== XP_023503720.1 serpin B11 in Equus caballus ==

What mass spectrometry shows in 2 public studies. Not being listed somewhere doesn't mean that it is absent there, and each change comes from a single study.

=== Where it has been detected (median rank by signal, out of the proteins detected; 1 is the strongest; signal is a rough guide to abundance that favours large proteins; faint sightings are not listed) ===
  conceptus; no. 96 of 730 (1 study)

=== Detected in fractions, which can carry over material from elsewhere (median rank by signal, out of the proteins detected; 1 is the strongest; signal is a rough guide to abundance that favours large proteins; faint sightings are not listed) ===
  uterine fluid, extracellular vesicles; no. 240 of 950 (1 study)

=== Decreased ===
  embryos of light-breed mares | day 12 vs day 10 of gestation | 15× (n=5)